## Paenarthrobacter ilicis strain 6C cells grown on xanthan versus glucose at the final growth stage [1-164 of 658]

Paenarthrobacter ilicis strain 6C is a soil bacterium whose plasmid carries a xanthan utilization region with a lyase, glycoside hydrolases and sugar transporters. Cell pellets from M9 minimal medium cultures with 0.3% xanthan or 0.3% glucose as the sole carbon source were compared at the last of four growth stages, defined by optical density.

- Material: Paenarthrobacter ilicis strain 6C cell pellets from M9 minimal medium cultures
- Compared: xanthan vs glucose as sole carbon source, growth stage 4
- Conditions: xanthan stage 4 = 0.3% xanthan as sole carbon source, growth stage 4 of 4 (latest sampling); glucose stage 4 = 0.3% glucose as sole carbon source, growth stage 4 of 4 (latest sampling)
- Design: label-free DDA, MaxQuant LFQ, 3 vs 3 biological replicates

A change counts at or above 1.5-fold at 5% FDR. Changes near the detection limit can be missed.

Of 1550 proteins compared, 335 were higher and 323 lower in “xanthan stage 4” than in “glucose stage 4”.

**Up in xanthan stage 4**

| gene or accession | name | fold change |
| --- | --- | --- |
| pPANIL_6C_prot_GMCHHGAN_003845_3769[locu | alpha-mannosidase | 250-fold |
| pPANIL_6C_prot_GMCHHGAN_003847_3771[locu | glycoside hydrolase family 3 protein | 230-fold |
| pPANIL_6C_prot_GMCHHGAN_003850_3774[locu | extracellular solute-binding protein | 45-fold |
| chromosome_prot_GMCHHGAN_003317_3248[loc | dihydrodipicolinate synthase family protein | 37-fold |
| chromosome_prot_GMCHHGAN_003316_3247[loc | Gfo/Idh/MocA family oxidoreductase | 37-fold |
| chromosome_prot_GMCHHGAN_003313_3244[loc | sugar phosphate isomerase/epimerase family protein | 15-fold |
| chromosome_prot_GMCHHGAN_000781_757[locu | glucose 1-dehydrogenase | 13-fold |
| chromosome_prot_GMCHHGAN_001780_1737[loc | DUF2945 domain-containing protein | 13-fold |
| chromosome_prot_GMCHHGAN_000146_137[locu | VOC family protein | 13-fold |
| chromosome_prot_GMCHHGAN_001795_1752[loc | pyridoxamine 5-phosphate oxidase family protein | 12-fold |
| fdhA | formaldehyde dehydrogenase, glutathione-independent | 12-fold |
| chromosome_prot_GMCHHGAN_000188_178[locu | aldo/keto reductase | 9.7-fold |
| chromosome_prot_GMCHHGAN_000144_135[locu | CsbD family protein | 7.9-fold |
| pPANIL_6C_prot_GMCHHGAN_003842_3766[locu | extracellular solute-binding protein | 7.4-fold |
| chromosome_prot_GMCHHGAN_002824_2757[loc | dihydrofolate reductase family protein | 6.7-fold |
| chromosome_prot_GMCHHGAN_001518_1484[loc | hypothetical protein | 6.5-fold |
| chromosome_prot_GMCHHGAN_003101_3033[loc | hypothetical protein | 6.3-fold |
| chromosome_prot_GMCHHGAN_003221_3153[loc | hypothetical protein | 6.3-fold |
| chromosome_prot_GMCHHGAN_001774_1731[loc | GAF and ANTAR domain-containing protein | 6.2-fold |
| chromosome_prot_GMCHHGAN_000272_262[locu | Rho termination factor N-terminal domain-containing protein | 6.2-fold |
| pPANIL_6C_prot_GMCHHGAN_003843_3767[locu | FAD-dependent oxidoreductase | 6-fold |
| chromosome_prot_GMCHHGAN_001012_987[locu | Hsp20/alpha crystallin family protein | 5.9-fold |
| chromosome_prot_GMCHHGAN_003579_3504[loc | HAD family hydrolase | 5.5-fold |
| chromosome_prot_GMCHHGAN_002932_2865[loc | VOC family protein | 5.4-fold |
| chromosome_prot_GMCHHGAN_000954_929[locu | zinc-dependent alcohol dehydrogenase | 5.4-fold |
| chromosome_prot_GMCHHGAN_002715_2652[loc | flavodoxin family protein | 5.3-fold |
| chromosome_prot_GMCHHGAN_000285_275[locu | VOC family protein | 4.7-fold |
| chromosome_prot_GMCHHGAN_001591_1556[loc | VOC family protein | 4.6-fold |
| xylA | xylose isomerase | 4.6-fold |
| chromosome_prot_GMCHHGAN_000646_631[locu | O-acetyl-ADP-ribose deacetylase | 4.6-fold |
| chromosome_prot_GMCHHGAN_001964_1920[loc | VOC family protein | 4.5-fold |
| chromosome_prot_GMCHHGAN_003584_3509[loc | hypothetical protein | 4.5-fold |
| chromosome_prot_GMCHHGAN_000189_179[locu | aldo/keto reductase | 4.4-fold |
| chromosome_prot_GMCHHGAN_000522_509[locu | DUF1801 domain-containing protein | 4.1-fold |
| chromosome_prot_GMCHHGAN_001177_1150[loc | dihydrofolate reductase family protein | 4.1-fold |
| chromosome_prot_GMCHHGAN_002008_1964[loc | MIP/aquaporin family protein | 4-fold |
| manD | D-mannonate dehydratase ManD | 3.9-fold |
| chromosome_prot_GMCHHGAN_000457_444[locu | sugar phosphate isomerase/epimerase family protein | 3.8-fold |
| adhP | alcohol dehydrogenase AdhP | 3.8-fold |
| chromosome_prot_GMCHHGAN_001304_1274[loc | PHP domain-containing protein | 3.7-fold |
| chromosome_prot_GMCHHGAN_001205_1178[loc | DUF885 domain-containing protein | 3.7-fold |

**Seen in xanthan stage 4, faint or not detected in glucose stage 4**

| id | protein name | replicates detected |
| --- | --- | --- |
| chromosome_prot_GMCHHGAN_000097_94[locus | hypothetical protein | 3/3 |
| pPANIL_6C_prot_GMCHHGAN_003849_3773[locu | carbohydrate ABC transporter permease | 3/3 |
| pPANIL_6C_prot_GMCHHGAN_003848_3772[locu | carbohydrate ABC transporter permease | 3/3 |
| chromosome_prot_GMCHHGAN_002820_2753[loc | FAD-dependent oxidoreductase | 3/3 |
| chromosome_prot_GMCHHGAN_001801_1758[loc | DapH/DapD/GlmU-related protein | 3/3 |
| chromosome_prot_GMCHHGAN_002131_2083[loc | globin | 3/3 |
| pPANIL_6C_prot_GMCHHGAN_003854_3778[locu | ThuA domain-containing protein | 3/3 |
| chromosome_prot_GMCHHGAN_000283_273[locu | glutamate--cysteine ligase | 3/3 |
| pPANIL_6C_prot_GMCHHGAN_003851_3775[locu | hydroxyacid dehydrogenase | 3/3 |
| chromosome_prot_GMCHHGAN_000268_258[locu | hypothetical protein | 3/3 |
| chromosome_prot_GMCHHGAN_000460_447[locu | ABC transporter substrate-binding protein | 3/3 |
| chromosome_prot_GMCHHGAN_002146_2096[loc | glyceraldehyde-3-phosphate dehydrogenase | 3/3 |
| chromosome_prot_GMCHHGAN_001054_1029[loc | 2-5 RNA ligase family protein | 3/3 |
| chromosome_prot_GMCHHGAN_001208_1181[loc | SDR family oxidoreductase | 3/3 |
| chromosome_prot_GMCHHGAN_000458_445[locu | Gfo/Idh/MocA family protein | 3/3 |
| chromosome_prot_GMCHHGAN_002213_2161[loc | DAK2 domain-containing protein | 3/3 |
| ybaK | Cys-tRNA(Pro) deacylase | 3/3 |
| chromosome_prot_GMCHHGAN_001708_1665[loc | glycoside hydrolase family 3 N-terminal domain-containing protein | 3/3 |
| dnaG | DNA primase | 3/3 |
| chromosome_prot_GMCHHGAN_000667_651[locu | zinc-binding alcohol dehydrogenase | 3/3 |
| chromosome_prot_GMCHHGAN_000873_849[locu | DNA repair helicase XPB | 3/3 |
| chromosome_prot_GMCHHGAN_002969_2902[loc | aldehyde dehydrogenase (NADP(+)) | 3/3 |
| uxaC | glucuronate isomerase | 3/3 |
| chromosome_prot_GMCHHGAN_002786_2720[loc | AMP-binding protein | 3/3 |
| chromosome_prot_GMCHHGAN_002041_1997[loc | replication-associated recombination protein A | 3/3 |
| chromosome_prot_GMCHHGAN_000957_932[locu | SIS domain-containing protein | 3/3 |
| chromosome_prot_GMCHHGAN_003080_3012[loc | acyl-CoA dehydrogenase family protein | 3/3 |
| chromosome_prot_GMCHHGAN_001932_1888[loc | HAD family hydrolase | 3/3 |
| chromosome_prot_GMCHHGAN_002378_2320[loc | metal-dependent transcriptional regulator | 3/3 |
| chromosome_prot_GMCHHGAN_003257_3189[loc | nucleoside hydrolase | 3/3 |
| chromosome_prot_GMCHHGAN_003390_3315[loc | DUF3375 family protein | 3/3 |
| chromosome_prot_GMCHHGAN_000607_592[locu | Gfo/Idh/MocA family protein | 3/3 |
| moeB | molybdopterin-synthase adenylyltransferase MoeB | 3/3 |
| chromosome_prot_GMCHHGAN_003247_3179[loc | MarR family winged helix-turn-helix transcriptional regulator | 3/3 |
| galT | galactose-1-phosphate uridylyltransferase | 3/3 |
| chromosome_prot_GMCHHGAN_000098_95[locus | phage holin family protein | 3/3 |
| chromosome_prot_GMCHHGAN_001086_1061[loc | N-acetyltransferase | 3/3 |
| chromosome_prot_GMCHHGAN_000577_562[locu | TetR/AcrR family transcriptional regulator | 3/3 |
| chromosome_prot_GMCHHGAN_000606_591[locu | hypothetical protein | 3/3 |
| chromosome_prot_GMCHHGAN_001260_1233[loc | homoserine O-acetyltransferase | 3/3 |
| chromosome_prot_GMCHHGAN_002934_2867[loc | AMP-binding protein | 3/3 |

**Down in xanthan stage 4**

| gene or accession | name | fold change |
| --- | --- | --- |
| chromosome_prot_GMCHHGAN_003528_3453[loc | Asp23/Gls24 family envelope stress response protein | 20-fold |
| chromosome_prot_GMCHHGAN_002365_2307[loc | zinc ABC transporter substrate-binding protein | 17-fold |
| chromosome_prot_GMCHHGAN_002893_2826[loc | hypothetical protein | 16-fold |
| gdhA | NADP-specific glutamate dehydrogenase | 16-fold |
| chromosome_prot_GMCHHGAN_000548_535[locu | S8 family serine peptidase | 16-fold |
| pucL | factor-independent urate hydroxylase | 12-fold |
| chromosome_prot_GMCHHGAN_003339_3270[loc | trehalase-like domain-containing protein | 10-fold |
| chromosome_prot_GMCHHGAN_003608_3533[loc | FG-GAP-like repeat-containing protein | 7.9-fold |
| chromosome_prot_GMCHHGAN_003386_3311[loc | iron-siderophore ABC transporter substrate-binding protein | 7.2-fold |
| chromosome_prot_GMCHHGAN_001798_1755[loc | FAD-binding monooxygenase | 5.9-fold |
| chromosome_prot_GMCHHGAN_000664_649[locu | YcnI family protein | 5.5-fold |
| chromosome_prot_GMCHHGAN_002394_2335[loc | GH25 family lysozyme | 5.2-fold |
| chromosome_prot_GMCHHGAN_003428_3353[loc | aminopeptidase P family protein | 4.9-fold |
| yidC | membrane protein insertase YidC | 4.6-fold |
| chromosome_prot_GMCHHGAN_002233_2179[loc | 3-isopropylmalate dehydrogenase | 4.5-fold |
| chromosome_prot_GMCHHGAN_002013_1969[loc | glycosyltransferase family 4 protein | 4.3-fold |
| rpmI | 50S ribosomal protein L35 | 4.1-fold |
| chromosome_prot_GMCHHGAN_000629_614[locu | iron ABC transporter substrate-binding protein | 3.9-fold |
| chromosome_prot_GMCHHGAN_002553_2492[loc | ABC transporter permease | 3.7-fold |
| wecC | UDP-N-acetyl-D-mannosamine dehydrogenase | 3.7-fold |
| chromosome_prot_GMCHHGAN_000662_647[locu | DUF4232 domain-containing protein | 3.7-fold |
| chromosome_prot_GMCHHGAN_001499_1465[loc | cell division protein SepF | 3.7-fold |
| rpsD | 30S ribosomal protein S4 | 3.7-fold |
| chromosome_prot_GMCHHGAN_003533_3458[loc | CsbD family protein | 3.7-fold |
| chromosome_prot_GMCHHGAN_002535_2474[loc | TIGR00730 family Rossman fold protein | 3.7-fold |
| chromosome_prot_GMCHHGAN_001427_1397[loc | ATP-binding domain-containing protein | 3.6-fold |
| chromosome_prot_GMCHHGAN_001047_1022[loc | bifunctional methylenetetrahydrofolate dehydrogenase/methenyltetrahydrofolate cyclohydrolase | 3.6-fold |
| chromosome_prot_GMCHHGAN_002454_2395[loc | trypsin-like peptidase domain-containing protein | 3.6-fold |
| chromosome_prot_GMCHHGAN_001468_1434[loc | pyruvate carboxylase | 3.5-fold |
| rpsE | 30S ribosomal protein S5 | 3.5-fold |
| chromosome_prot_GMCHHGAN_002257_2200[loc | LLM class flavin-dependent oxidoreductase | 3.5-fold |
| chromosome_prot_GMCHHGAN_002923_2856[loc | acetyl-CoA C-acyltransferase | 3.5-fold |
| chromosome_prot_GMCHHGAN_001356_1326[loc | M16 family metallopeptidase | 3.5-fold |
| rpsL | 30S ribosomal protein S12 | 3.5-fold |
| chromosome_prot_GMCHHGAN_002435_2376[loc | ABC transporter ATP-binding protein | 3.4-fold |
| pPANIL_6C_prot_GMCHHGAN_003759_3683[locu | hypothetical protein | 3.4-fold |
| chromosome_prot_GMCHHGAN_002943_2876[loc | YceI family protein | 3.3-fold |
| chromosome_prot_GMCHHGAN_001010_985[locu | hypothetical protein | 3.3-fold |
| chromosome_prot_GMCHHGAN_002718_2655[loc | winged-helix domain-containing protein | 3.3-fold |
| rho | transcription termination factor Rho | 3.3-fold |
| chromosome_prot_GMCHHGAN_003139_3071[loc | 2-hydroxy-3-oxopropionate reductase | 3.2-fold |

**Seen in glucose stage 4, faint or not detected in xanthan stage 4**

| id | name | replicates detected |
| --- | --- | --- |
| chromosome_prot_GMCHHGAN_002195_2143[loc | P-II family nitrogen regulator | 3/3 |
| ureC | urease subunit alpha | 3/3 |
| chromosome_prot_GMCHHGAN_000173_163[locu | urease subunit beta | 3/3 |
| chromosome_prot_GMCHHGAN_000172_162[locu | urease subunit gamma | 3/3 |
| efeO | iron uptake system protein EfeO | 3/3 |
| chromosome_prot_GMCHHGAN_000627_612[locu | ABC transporter ATP-binding protein | 3/3 |
| paaB | 1,2-phenylacetyl-CoA epoxidase subunit PaaB | 3/3 |
| chromosome_prot_GMCHHGAN_003444_3369[loc | FG-GAP repeat domain-containing protein | 3/3 |
| pPANIL_6C_prot_GMCHHGAN_003804_3728[locu | Nramp family divalent metal transporter | 3/3 |
| ureE | urease accessory protein UreE | 3/3 |
| pPANIL_6C_prot_GMCHHGAN_003874_3798[locu | hypothetical protein | 3/3 |
| chromosome_prot_GMCHHGAN_001188_1161[loc | uroporphyrinogen-III synthase | 3/3 |
| nirD | nitrite reductase small subunit NirD | 3/3 |
| chromosome_prot_GMCHHGAN_000266_256[locu | MFS transporter | 3/3 |
| chromosome_prot_GMCHHGAN_003500_3425[loc | GNAT family N-acetyltransferase | 3/3 |
| chromosome_prot_GMCHHGAN_000809_785[locu | flagellin | 3/3 |
| chromosome_prot_GMCHHGAN_002763_2699[loc | type ISP restriction/modification enzyme | 3/3 |
| chromosome_prot_GMCHHGAN_001125_1099[loc | glycosyltransferase family 2 protein | 3/3 |
| chromosome_prot_GMCHHGAN_002930_2863[loc | Nramp family divalent metal transporter | 3/3 |
| chromosome_prot_GMCHHGAN_001407_1377[loc | hypothetical protein | 3/3 |
| chromosome_prot_GMCHHGAN_000409_396[locu | hypothetical protein | 3/3 |
| chromosome_prot_GMCHHGAN_000912_887[locu | tautomerase family protein | 3/3 |
| chromosome_prot_GMCHHGAN_002023_1979[loc | hypothetical protein | 3/3 |
| chromosome_prot_GMCHHGAN_002907_2840[loc | class I SAM-dependent methyltransferase | 3/3 |
| nucS | endonuclease NucS | 3/3 |
| chromosome_prot_GMCHHGAN_000723_703[locu | alpha/beta hydrolase | 3/3 |
| chromosome_prot_GMCHHGAN_003480_3405[loc | ABC transporter permease | 3/3 |
| chromosome_prot_GMCHHGAN_003307_3239[loc | D-alanyl-D-alanine carboxypeptidase family protein | 3/3 |
| chromosome_prot_GMCHHGAN_000178_168[locu | urease accessory protein UreD | 3/3 |
| chromosome_prot_GMCHHGAN_002746_2683[loc | ABC transporter substrate-binding protein | 3/3 |
| chromosome_prot_GMCHHGAN_000632_617[locu | acyl-CoA dehydrogenase family protein | 3/3 |
| trmB | tRNA (guanosine(46)-N7)-methyltransferase TrmB | 3/3 |
| chromosome_prot_GMCHHGAN_003333_3264[loc | bifunctional aldolase/short-chain dehydrogenase | 3/3 |
| chromosome_prot_GMCHHGAN_001892_1849[loc | TrmH family RNA methyltransferase | 3/3 |
| chromosome_prot_GMCHHGAN_001217_1190[loc | RDD family protein | 3/3 |
| chromosome_prot_GMCHHGAN_001340_1310[loc | aminoglycoside phosphotransferase family protein | 3/3 |
| pstS | phosphate ABC transporter substrate-binding protein PstS | 3/3 |
| chromosome_prot_GMCHHGAN_001448_1415[loc | response regulator | 3/3 |
| chromosome_prot_GMCHHGAN_000991_966[locu | MarR family winged helix-turn-helix transcriptional regulator | 3/3 |
| chromosome_prot_GMCHHGAN_000170_160[locu | D-TA family PLP-dependent enzyme | 3/3 |
| chromosome_prot_GMCHHGAN_000685_669[locu | YhgE/Pip family protein | 3/3 |

The plasmid alpha-mannosidase and glycoside hydrolase family 3 protein show the largest increases on xanthan, and two plasmid carbohydrate ABC transporter permeases are detected only in xanthan-grown cells. On the glucose side, urease subunits, urease accessory protein UreE, a P-II nitrogen regulator and nitrite reductase NirD are detected only in glucose-grown cells, pointing to a different nitrogen status in the late glucose culture. Because xanthan cultures take far longer to reach a given density, growth-phase differences are mixed into the carbon-source effect.